Proteins co-purifying with FLAG-tagged ERCC1 from human MDA-MB-231 breast cancer cells

FLAG-tagged ERCC1 was affinity-purified from MDA-MB-231 breast cancer cells and compared with control anti-FLAG pull-downs. ERCC1 forms an obligate heterodimer with XPF (ERCC4). The pair acts as a structure-specific endonuclease that cuts DNA during nucleotide excision repair and interstrand crosslink repair.

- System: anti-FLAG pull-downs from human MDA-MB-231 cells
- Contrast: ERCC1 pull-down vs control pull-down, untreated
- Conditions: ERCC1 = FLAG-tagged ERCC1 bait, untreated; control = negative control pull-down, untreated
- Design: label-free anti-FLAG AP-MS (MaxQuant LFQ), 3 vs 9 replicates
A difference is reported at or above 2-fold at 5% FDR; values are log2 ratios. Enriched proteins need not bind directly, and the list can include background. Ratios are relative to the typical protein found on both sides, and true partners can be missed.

Of 511 proteins compared, 2 were enriched.

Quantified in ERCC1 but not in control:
- ERCC1, DNA excision repair protein ERCC-1	3/3 replicates
- ERCC4, DNA repair endonuclease XPF	3/3 replicates

XPF was found only with the bait, which reflects the tight and stable ERCC1-XPF heterodimer.